## Pinocembrin

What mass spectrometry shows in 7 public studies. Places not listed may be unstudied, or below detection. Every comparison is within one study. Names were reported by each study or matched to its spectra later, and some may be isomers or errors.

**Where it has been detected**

• plant tissue (Amorpha fruticosa)  1 study
• honey (Apis mellifera)  1 study
• plant tissue (Arundina graminifolia)  1 study
• plant tissue (Bletilla striata)  1 study
• plant tissue (Cheniella glauca)  1 study
• plant tissue (Clematis chinensis)  1 study
• plant tissue (Coptis chinensis)  1 study
• plant tissue (Dioscorea bulbifera)  1 study
• plant tissue (Erythrina variegata)  1 study
• plant tissue (Euonymus alatus)  1 study
• plant extract (Euphorbiaceae)  1 study
• plant tissue (Hypericum longistylum)  1 study
• plant tissue (Illicium henryi)  1 study
• plant tissue (Indigofera bungeana)  1 study
• plant tissue (Kadsura longipedunculata)  1 study
• plant tissue (Morella rubra)  1 study
• plant tissue (Ormosia hosiei)  1 study
• plant tissue (Passiflora edulis)  1 study
• plant tissue (Perilla frutescens)  1 study
• plant tissue (Persicaria chinensis)  1 study
• plant tissue (Prunus persica)  1 study
• fruit (Psidium guajava)  1 study
• plant tissue (Rosa multiflora)  1 study
• plant tissue (Schisandra chinensis)  1 study
• plant tissue (Scutellaria barbata)  1 study
• plant tissue (Stemona japonica)  1 study
• mixed tissues (Syzygium hancei)  1 study
• mixed tissues (Toxicodendron succedaneum)  1 study
• plant tissue (Vernicia fordii)  1 study
• feces (microbial community with Nasua nasua)  1 study
• sea spray aerosol (microbial community)  1 study
• built environment surfaces (microbial community)  1 study